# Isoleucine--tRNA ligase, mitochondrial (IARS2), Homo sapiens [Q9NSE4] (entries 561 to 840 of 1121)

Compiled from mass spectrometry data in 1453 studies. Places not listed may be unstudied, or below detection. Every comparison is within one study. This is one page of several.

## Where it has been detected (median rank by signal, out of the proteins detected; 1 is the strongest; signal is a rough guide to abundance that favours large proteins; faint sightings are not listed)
  type 1 skeletal muscle fibers  #710 of 1900 (1 study)
  decidua  #710 of 1900 (1 study)
  mitral valve  #890 of 3000 (1 study)
  naive B cells  #940 of 3300 (2 studies, 760 to 1100)
  gingival epithelial cells  #550 of 1100 (1 study)
  jejunal enteroids  #1300 of 6700 (1 study)
  medulloblastoma tumor  #1500 of 8300 (1 study)
  liver microtissues  #600 of 1300 (1 study)
  MV4-11 cells  #1300 of 6300 (6 studies, 780 to 2200)
  hepatic progenitor cells  #960 of 3400 (1 study)
  keratinocytes  #1100 of 4100 (6 studies, 620 to 1200)
  CD34+ bone marrow cells  #1100 of 4100 (1 study)
  H4 neuroglioma cells  #980 of 3500 (1 study)
  H1299 cells  #1400 of 7300 (3 studies, 1300 to 2300)
  iPSC-derived dopaminergic neurons  #1600 of 8800 (1 study)
  tumor-associated macrophages  #1100 of 4700 (2 studies, 1100 to 1200)
  OMM2.5 cells  #960 of 3400 (1 study)
  brain microvascular endothelial cells  #1200 of 4900 (5 studies, 1100 to 1600)
  ECRF24 cells  #960 of 3300 (1 study)
  SCC-25 cells  #960 of 3300 (1 study)
  T2 cells  #1200 of 4700 (1 study)
  type 2 skeletal muscle fibers  #740 of 1900 (1 study)
  esophagus  #990 of 3400 (5 studies, 410 to 1000)
  HFFF-TERT fibroblasts (Homo sapiens with human cytomegalovirus)  #1300 of 5800 (1 study)
  SK-N-BE(2)-C cells  #1200 of 4700 (1 study)
  RPTEC/TERT1 cells  #980 of 3300 (2 studies, 890 to 1100)
  HMC3 cells  #1500 of 8100 (2 studies, 1200 to 1800)
  Huh7 xenograft tumor (Homo sapiens with Mus musculus)  #1100 of 4400 (1 study)
  monocyte-derived mature dendritic cells (Homo sapiens with Human alphaherpesvirus 2)  #1100 of 3900 (1 study)
  liver endothelial cells  #1600 of 8400 (1 study)
  CHME3 cells  #1100 of 3800 (1 study)
  Purkinje cells  #1000 of 3400 (1 study)
  EGI-1 cells  #1300 of 5800 (1 study)
  blood outgrowth endothelial cells  #1600 of 8300 (1 study)
  oral squamous cell carcinoma  #1200 of 4600 (1 study)
  pheochromocytoma cells  #1000 of 3600 (1 study)
  B cells  #930 of 2900 (3 studies, 700 to 1100)
  differentiated neurons  #990 of 3200 (1 study)
  NCH82 cells  #890 of 2600 (1 study)
  H1792 cells  #940 of 2900 (1 study)
  meningioma  #700 of 1600 (2 studies, 660 to 740)
  dermal lymphatic endothelial cells  #1200 of 4600 (1 study)
  RCC4 cells  #1400 of 6300 (1 study)
  lung endothelial cells  #1600 of 8500 (1 study)
  HSB-2 cells  #1000 of 3300 (1 study)
  meibomian gland carcinoma cells  #1100 of 3800 (1 study)
  CD8+ CAR-T cells  #1400 of 6400 (1 study)
  HK-2 cells  #1200 of 4600 (2 studies, 750 to 1700)
  hTERT RPE-1 cells  #1500 of 7100 (3 studies, 1000 to 3400)
  coronary artery endothelial cells  #1100 of 3900 (4 studies, 650 to 2900)
  iPSC-derived cortical neurons  #1300 of 5500 (2 studies, 520 to 2100)
  KCNR cells  #1700 of 8700 (1 study)
  coronary artery smooth muscle cells  #1100 of 3600 (2 studies, 830 to 1300)
  olfactory bulb  #990 of 3000 (2 studies)
  ES-2 cells  #1300 of 4800 (1 study)
  MO3.13 cells  #740 of 1700 (3 studies, 660 to 770)
  monocyte-derived dendritic cells  #830 of 2100 (1 study)
  CHP-212 cells  #790 of 1900 (1 study)
  NUGC-4 cells  #870 of 2300 (1 study)
  MD55A3 cells  #1600 of 7700 (1 study)
  CFPAC-1 cells  #850 of 2200 (2 studies, 830 to 870)
  lymphoblastoid cells  #1100 of 3600 (2 studies)
  gingival fibroblasts (Homo sapiens with Human alphaherpesvirus 1)  #1300 of 5200 (1 study)
  myotubes  #920 of 2500 (3 studies, 760 to 1700)
  mature monocyte-derived dendritic cells (Homo sapiens with human herpesvirus 2)  #1100 of 3800 (1 study)
  kidney endothelial cells  #1700 of 8500 (1 study)
  BJ-5ta cells  #1500 of 6400 (1 study)
  DLD-1 cells  #1200 of 4200 (8 studies, middle half 760 to 1500)
  glomerulus  #990 of 2900 (2 studies, 910 to 1100)
  jejunal enterocytes  #1400 of 6200 (1 study)
  low-density neutrophils  #1000 of 3200 (1 study)
  amniotic fluid cells  #970 of 2700 (1 study)
  Merkel cell carcinoma xenograft tumor (Homo sapiens with Mus musculus)  #1900 of 11000 (1 study)
  PEER cells  #1100 of 3400 (1 study)
  neural progenitor cells  #1500 of 6500 (4 studies, 750 to 1800)
  NT2 cells  #1500 of 6100 (2 studies, 1400 to 1500)
  LX-2 cells  #1600 of 7300 (2 studies, 1200 to 2000)
  CCRF-CEM cells  #1100 of 3600 (1 study)
  dental pulp stem cells  #1200 of 4400 (1 study)
  gastric tumor tissue  #720 of 1500 (1 study)
  epidermis  #890 of 2300 (3 studies, 590 to 1100)
  neural stem cells  #1700 of 8400 (2 studies, 1600 to 1900)
  colorectal adenoma  #1400 of 5200 (2 studies)
  MKN cells  #890 of 2200 (1 study)
  skin  #1100 of 3400 (10 studies, middle half 990 to 1400)
  SK-OV-3 cells  #1300 of 4400 (4 studies, 730 to 1400)
  T cells  #1200 of 3700 (7 studies, 870 to 1500)
  rectal cancer  #1200 of 4000 (1 study)
  CuFi-5 cells  #1200 of 3700 (1 study)
  SCC61 cells  #1100 of 3300 (1 study)
  OVCAR-8 cells  #1500 of 6300 (2 studies, 1100 to 2000)
  Mast97 cells  #1800 of 8700 (1 study)
  differentiated SH-SY5Y cells  #700 of 1300 (1 study)
  dermis  #960 of 2500 (2 studies, 860 to 1100)
  ALL-SIL cells  #1100 of 3300 (1 study)
  cardiac endothelial cells  #1800 of 8400 (1 study)
  brain endothelial cells  #1800 of 8500 (1 study)
  frontal cortex  #1200 of 3900 (4 studies, 450 to 2900)
  skull bone marrow  #1300 of 4300 (1 study)
  HPDE cells  #980 of 2500 (1 study)
  mobilized peripheral blood CD34+ cells  #1800 of 8300 (1 study)
  EBC-1 cells  #1600 of 7100 (1 study)
  articular chondrocytes  #1700 of 7200 (1 study)
  leukemic stem/progenitor cells  #1700 of 7800 (1 study)
  HPAF-II cells  #1000 of 2700 (3 studies, 830 to 1400)
  H9 embryonic stem cells  #1300 of 4600 (1 study)
  MAST109 cells  #1800 of 8700 (1 study)
  tonsil  #1200 of 3600 (2 studies, 1100 to 1200)
  HT-1080 cells  #1400 of 5000 (5 studies, 580 to 1800)
  P12-ICHIKAWA cells  #1100 of 3300 (1 study)
  CD8+ T cells  #1000 of 2600 (3 studies, 820 to 1100)
  sensorimotor cortex  #1100 of 3200 (1 study)
  intervertebral disc (Homo sapiens with Mycobacterium tuberculosis)  #740 of 1400 (1 study)
  LOUCY cells  #1200 of 3600 (1 study)
  cholangiocytes  #1700 of 7500 (1 study)
  anterior lens capsule  #1500 of 5500 (1 study)
  cartilage chondrocytes  #1100 of 3100 (1 study)
  HMy2.C1R cells  #1800 of 7700 (1 study)
  terminal ileum  #790 of 1500 (1 study)
  thymus  #1100 of 3100 (1 study)
  MelJuSo cells  #1400 of 5000 (2 studies, 470 to 2400)
  proximal colon  #800 of 1600 (1 study)
  brain organoids (Homo sapiens with Oropouche virus)  #1500 of 5200 (1 study)
  LGG275 astrocytoma cells  #1500 of 5300 (1 study)
  sonicate fluid  #1100 of 2700 (1 study)
  RPE1 cells  #1300 of 3800 (4 studies, 750 to 1600)
  hTERT-BJ-5ta fibroblasts  #1000 of 2300 (1 study)
  pancreatic islets  #1400 of 4700 (3 studies, 580 to 1600)
  cytotrophoblast progenitor cells  #1100 of 2900 (1 study)
  HFF-1 cells  #1400 of 4700 (4 studies, 990 to 1700)
  epidermis of skin equivalent  #1300 of 3700 (1 study)
  distal colon  #830 of 1600 (1 study)
  monocyte-derived mature dendritic cells  #1300 of 3900 (1 study)
  SUP-T1 cells  #1200 of 3100 (1 study)
  colon submucosa/wall  #1200 of 3000 (1 study)
  umbilical cord blood  #990 of 2200 (1 study)
  IMR-32 cells  #1200 of 3200 (1 study)
  KARPAS-45 cells  #1200 of 3400 (1 study)
  activated CD4+ T cells  #1200 of 3400 (1 study)
  MOLT-16 cells  #1200 of 3400 (1 study)
  iPSC-derived midbrain dopaminergic neurons  #1800 of 6800 (2 studies, 1400 to 2100)
  colon cancer cells  #1700 of 6100 (1 study)
  bone marrow stromal cells  #1100 of 2800 (2 studies, 860 to 1400)
  SQ20B cells  #1200 of 3200 (1 study)
  middle temporal gyrus  #1200 of 3200 (1 study)
  olfactory neuroepithelial cells  #1200 of 2900 (1 study)
  monocyte-derived mature dendritic cells (Homo sapiens with Human alphaherpesvirus 1)  #1400 of 3900 (1 study)
  ascending colon  #1000 of 2300 (1 study)
  HEK293A cells  #1400 of 4400 (1 study)
  stem cell-derived islets  #1500 of 4700 (1 study)
  KGN cells  #1400 of 4100 (3 studies, 600 to 1500)
  mature monocyte-derived dendritic cells  #1400 of 3800 (1 study)
  H1975 cells  #1200 of 3000 (1 study)
  pancreatic β-like cell spheroids  #1100 of 2400 (1 study)
  HCA2 fibroblasts  #990 of 2000 (1 study)
  AC16 cells  #1800 of 6500 (2 studies, 1400 to 2200)
  alveolar type 2 epithelial cells  #1100 of 2600 (1 study)
  prostate tumor xenograft  #870 of 1500 (1 study)
  ovary  #1400 of 3600 (2 studies, 1100 to 1600)
  oral squamous cell carcinoma tissue  #930 of 1700 (1 study)
  dorsolateral prefrontal cortex  #1200 of 2800 (1 study)
  double-positive cells  #1700 of 5800 (1 study)
  A431/CCKBR cells  #1300 of 3500 (1 study)
  CD8+ T cell clones  #1200 of 2800 (1 study)
  Huh-7 Lunet cells  #1200 of 2700 (1 study)
  OCI cells  #1200 of 2900 (1 study)
  neurons  #1700 of 5800 (1 study)
  786-O cells  #1000 of 1900 (2 studies, 960 to 1100)
  infrarenal aorta  #1100 of 2300 (1 study)
  IMR-90 cells  #2000 of 7500 (1 study)
  jejunal mucosa  #1900 of 6400 (1 study)
  tubulointerstitium  #840 of 1300 (1 study)
  telencephalic organoids  #1800 of 5900 (1 study)
  podocytes  #1200 of 2700 (2 studies, 990 to 1400)
  monocytes  #1300 of 2800 (3 studies, 690 to 1500)
  MUTZ-3 cells  #1500 of 4200 (1 study)
  vertebra bone marrow  #1800 of 5400 (1 study)
  dentate gyrus  #1700 of 4900 (1 study)
  cardiac fibroblasts  #1400 of 3200 (2 studies, 750 to 2000)
  LNCaP AI cells  #2000 of 6700 (1 study)
  SK-MEL-147 cells  #2100 of 8000 (1 study)
  pelvis bone marrow  #1800 of 5500 (1 study)
  amnion  #1100 of 2100 (1 study)
  AMO-1 cells  #1800 of 5300 (1 study)
  CaOV3 cells  #1700 of 5000 (1 study)
  HPB-ALL cells  #1400 of 3200 (1 study)
  myoblasts  #1300 of 2700 (2 studies, 850 to 1700)
  urinary bladder  #1700 of 4600 (1 study)
  endometrial stromal cells  #890 of 1300 (1 study)
  fibroblastic foci  #1300 of 2700 (1 study)
  LPS141 cells  #2000 of 6600 (1 study)
  HEL cells  #1900 of 5500 (1 study)
  neuroepithelial stem cells  #1400 of 3200 (1 study)
  high-grade glioma  #1700 of 4600 (1 study)
  HGEK-16 gingival keratinocytes (Homo sapiens with Aggregatibacter aphrophilus with Aggregatibacter actinomycetemcomitans)  #1500 of 3300 (1 study)
  HGEK-16 gingival keratinocytes  #1400 of 3100 (1 study)
  DAOY cells  #2000 of 5900 (2 studies, 1400 to 2500)
  intermediate monocytes  #1600 of 4100 (1 study)
  neutrophils  #1400 of 3100 (4 studies, 1100 to 2100)
  thyroid  #1200 of 2100 (2 studies, 1100 to 1300)
  alveoli  #960 of 1400 (1 study)
  blood neutrophils  #1600 of 3900 (8 studies, middle half 1200 to 1800)
  platelets  #1500 of 3300 (4 studies, 1200 to 1900)
  H226 cells  #1400 of 3100 (1 study)
  Flp-In 293 cells  #2300 of 7700 (1 study)
  HGEK-16 gingival keratinocytes (Homo sapiens with Aggregatibacter aphrophilus)  #1500 of 3300 (1 study)
  HFF-1 cells (Homo sapiens with Monkeypox virus)  #1500 of 3000 (1 study)
  BLM cells  #2300 of 7700 (1 study)
  PANC-1 and stellate cell co-culture  #1200 of 2200 (1 study)
  HGEK-16 gingival keratinocytes (Homo sapiens with Aggregatibacter actinomycetemcomitans)  #1500 of 3300 (1 study)
  skull  #1900 of 5100 (1 study)
  kidney organoids  #1700 of 3800 (2 studies, 1300 to 2100)
  MKN45 cells  #1300 of 2400 (1 study)
  HMEC-1 cells  #1600 of 3300 (1 study)
  parietal cortex  #1700 of 3700 (1 study)
  carotid artery  #1300 of 2200 (1 study)
  femoral artery  #1700 of 3600 (1 study)
  sputum  #1400 of 2600 (1 study)
  olfactory mucosa  #1600 of 3300 (1 study)
  temporal lobe  #1700 of 3800 (1 study)
  NCI-H1650 cells  #1600 of 3300 (1 study)
  aortic valve  #1800 of 3800 (1 study)
  pelvis  #2100 of 5400 (1 study)
  vertebra  #2200 of 5700 (1 study)
  appendix  #1300 of 2000 (1 study)
  meninges  #1600 of 2800 (2 studies, 970 to 2100)
  head and neck squamous cell carcinoma tumor  #2900 of 9200 (1 study)
  C1R cells  #1400 of 2200 (1 study)
  pluripotent stem cells  #2300 of 5600 (1 study)
  myoblasts (Homo sapiens with Zika virus)  #1700 of 3300 (1 study)
  esophageal epithelium  #1500 of 2500 (1 study)
  frontal lobe  #1600 of 3000 (1 study)
  H1688 cells  #1400 of 2200 (1 study)
  brainstem organoids  #1700 of 3000 (1 study)
  SGBS preadipocytes  #1600 of 2600 (1 study)
  WPMY-1 cells  #1700 of 3100 (1 study)
  OE19 cells  #1800 of 3200 (1 study)
  iPSC-derived cardiomyocyte differentiation culture  #2000 of 4400 (1 study)
  LN-18 cells  #1500 of 2300 (1 study)
  cortical neurons  #1500 of 2200 (1 study)
  occipital cortex  #2000 of 3800 (1 study)
  thrombus  #1500 of 2300 (1 study)
  cortical plate  #1700 of 2600 (1 study)
  A1847 cells  #2200 of 4400 (1 study)
  bone marrow mesenchymal progenitor cells  #1900 of 3500 (1 study)
  carotid atherosclerotic plaque  #2200 of 4400 (1 study)
  ventricular zone  #1700 of 2600 (1 study)
  anus  #1700 of 2600 (1 study)
  teratoma  #2000 of 3400 (1 study)
  neural stem cell spheroids  #1800 of 2600 (1 study)
  mature monocyte-derived dendritic cells (Homo sapiens with human herpesvirus 1)  #2200 of 3800 (1 study)
  melanoma tumor  #1900 of 2700 (1 study)
  HCT-15 cells  #2700 of 5900 (2 studies, 1100 to 4400)
  SEM cells  #3300 of 8100 (1 study)
  143B cells  #2500 of 4500 (1 study)
  ChiPS4 cells  #2300 of 3900 (1 study)
  adipose-derived stem cells  #2100 of 3100 (1 study)
  VL-17A cells  #2900 of 6100 (1 study)
  hematopoietic stem cells  #2300 of 3500 (1 study)
  intracellular in epithelial cells (Pseudomonas aeruginosa with Homo sapiens)  #2600 of 4200 (1 study)
  TIG-3 cells  #3200 of 6700 (1 study)

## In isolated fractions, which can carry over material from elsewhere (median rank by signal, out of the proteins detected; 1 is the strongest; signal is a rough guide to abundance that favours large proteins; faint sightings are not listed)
  SH-SY5Y cells, mitochondria  #23 of 3000 (1 study)
  PC-3 cells, membranes  #54 of 4600 (1 study)
  U2OS cells, mitochondria  #60 of 2100 (1 study)
  MOLM-13 cells, mitochondria  #65 of 2100 (1 study)
  brain, sarkosyl-insoluble fraction  #71 of 2500 (1 study)
  LAPC-4 cells, extracellular vesicles  #160 of 5600 (1 study)
  angular gyrus, sarkosyl-insoluble fraction  #190 of 7500 (1 study)
  HepG2 cells, mitochondria  #91 of 1700 (1 study)
  U2OS cells, mitochondrial membranes  #140 of 3600 (1 study)
  K562 cells, mitochondria  #130 of 3100 (1 study)
  HEK293T cells, mitochondria  #140 of 2800 (3 studies, 140 to 190)
  retinal pigment epithelium, mitochondria-enriched fraction  #180 of 4100 (1 study)
  metastatic melanoma tissue, extracellular vesicles  #240 of 6000 (1 study)
  HEK293 cells, mitochondria  #160 of 2900 (7 studies, 65 to 460)
  HCT116 cells, mitochondria  #110 of 1000 (1 study)
  U2OS cells, mitochondria-enriched membranes  #220 of 3900 (1 study)
  K562 cells, mitochondria soluble fraction  #170 of 2200 (1 study)
  adipocytes, mitochondria  #170 of 2000 (1 study)
  liver, mitochondria  #89 of 480 (1 study)